Phosphatidate cytidylyltransferase (CDS2), Canis lupus

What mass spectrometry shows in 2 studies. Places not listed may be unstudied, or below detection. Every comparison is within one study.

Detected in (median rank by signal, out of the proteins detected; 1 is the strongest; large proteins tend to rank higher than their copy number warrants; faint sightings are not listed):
- endothelial colony-forming cells	#2500 of 7200 (1 study)

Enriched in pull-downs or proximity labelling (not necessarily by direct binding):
- claudin 15 pull-down vs GFP alone, in anti-GFP pull-downs from MDCK-C7 cells expressing tagged human claudins or GFP: 3.5× (n=4)
- claudin 9 pull-down vs GFP alone, in anti-GFP pull-downs from MDCK-C7 cells expressing tagged human claudins or GFP: 2.8× (n=4)